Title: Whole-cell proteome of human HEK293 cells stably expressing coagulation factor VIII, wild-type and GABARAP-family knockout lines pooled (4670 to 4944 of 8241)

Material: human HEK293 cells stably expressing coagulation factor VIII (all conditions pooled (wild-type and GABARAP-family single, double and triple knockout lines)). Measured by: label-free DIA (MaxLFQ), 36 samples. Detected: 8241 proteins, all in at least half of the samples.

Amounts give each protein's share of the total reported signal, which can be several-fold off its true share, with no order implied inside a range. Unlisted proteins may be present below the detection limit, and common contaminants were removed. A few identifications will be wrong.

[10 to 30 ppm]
ABRAXAS1; ACOT1; ACSS2; ACTR5; ADAT2; AGO3; AGPAT1; AKAP13; ALG9; AMDHD2; AMZ2; ANKMY2; ANKRD28; ANKRD40; ANXA3; ARFGEF1; ARK2N; ARMC8; ARMH3; ASPSCR1; ASXL2; ATE1; ATG101; ATPAF2; B3GAT3; BAK1; BBS1; BCKDK; BCR.
BECN1; BEND3; BET1; BRD8; BRSK2; CACNA2D1; CBLL1; CC2D1B; CCDC97; CCNL2; CDC6; CDK5RAP1; CDK5RAP2; CDS2; CELF2; CENPE; CEP131; CEP135; CGN; CHUK; CIT; CMC2; CNNM3; CNOT8; COG3; COG5; COMMD3; COMTD1; COQ9.
COX16; CRIPT; CRTC2; CTU2; DDAH2; DENND4A; DHRS11; DTNA; DUSP12; EBF3; EI24; EIF2AK4; ELF2; ELP4; EML1; ESS2; F8; FAM114A1; FAM177A1; FAM210A; FAN1; FARP2; FNTB; FOXO3; FTL; GABPB2; GGACT; GNB2; GNG7.
GNPAT; GSTZ1; GTF2E1; GTPBP3; GTSE1; GULP1; HAUS1; HAUS6; HDAC3; HELZ2; HMG20A; HPCAL1; IAH1; ICMT; IFT140; INO80C; INPP4A; INTS10; INTS14; IRF2BPL; ISCU; ITPR3; KAT6A; KBTBD11; KDM6A; KIN; LENG9; LIMS1; LIN52.
LRCH2; MAP3K2; MAPKAPK3; MARK3; MASTL; MCRS1; MDC1; MED22; MED30; METTL14; METTL17; METTL9; MICU1; MIS12; MLST8; MMAA; MPZL1; MRPL32; MRPL52; MSANTD2; MTF2; MTMR14; MXRA7; MYC; NAA38; NADK; NAPG; NCEH1; NCK2.
NDEL1; NDUFAF7; NEDD1; NEDD4; NEK1; NF2; NME7; NSMCE2; OXR1; PACC1; PAK1IP1; PARD6B; PARS2; PAX6; PCGF3; PCLAF; PCYOX1L; PDK1; PEX3; PFKFB3; PIAS1; PIBF1; PIGU; PISD; PNPLA4; POLE2; POLR3F; POLR3G; PPIL2.
PPP1R14C; PPP4R1; PPP4R3B; PRKAB1; PSRC1; PTCD1; PTER; PUM3; PUS7L; PXMP2; QSER1; RAB11FIP5; RAB33B; RABEP2; RABGEF1; RAD51; RALBP1; RBMS2; RBMX2; RECQL4; RGPD5; RHOB; RICTOR; RINT1; RPP14; RPS27A; RTF2; RTKN; RTN4IP1.
SAMD1; SAP30; SCAF1; SDHAF2; SELENOT; SEPSECS; SERINC1; SGF29; SLBP; SLC12A9; SLC25A21; SLC27A3; SLC6A15; SMARCAL1; SMIM12; SOWAHC; SP100; SPG21; SRR; STARD5; STK10; STK3; STXBP4; SUPT7L; SVBP; SWAP70; SYK; TAF10; TANC1.
TBC1D17; TBC1D5; TENT4B; TERF2; TIMM17A; TLK2; TMEM201; TMEM242; TMEM259; TMF1; TMT1B; TNRC6B; TPD52L1; TRAFD1; TRAPPC12; TRAPPC6B; TRIM27; TRIQK; TRMT13; TSPAN6; TTL; TYW5; UACA; UGT8; UHRF2; UQCC3; USF2; VIPAS39; VPS50.
VPS53; WAC; WDR73; WDR87; XYLB; YIPF6; ZBED1; ZCCHC3; ZDHHC17; ZIC2; ZMYM1; ZNF512B; ZNF687; ZNG1B.